== MAH20.10, Ribosomal RNA small subunit methyltransferase J, Arabidopsis thaliana ==

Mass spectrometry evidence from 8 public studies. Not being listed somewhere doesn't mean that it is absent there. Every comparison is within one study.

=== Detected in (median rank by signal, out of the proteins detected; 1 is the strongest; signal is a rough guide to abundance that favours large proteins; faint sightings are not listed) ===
• mature pollen [no. 960 of 3700 (1 study)]
• leaf [no. 830 of 1800 (4 studies, 630 to 1300)]
• seed [no. 2600 of 7800 (1 study)]

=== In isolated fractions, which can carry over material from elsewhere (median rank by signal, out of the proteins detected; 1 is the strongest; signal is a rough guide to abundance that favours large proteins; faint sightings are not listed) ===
• leaf, chloroplasts [no. 290 of 1400 (1 study)]
• seed, polysomes [no. 620 of 5300 (1 study)]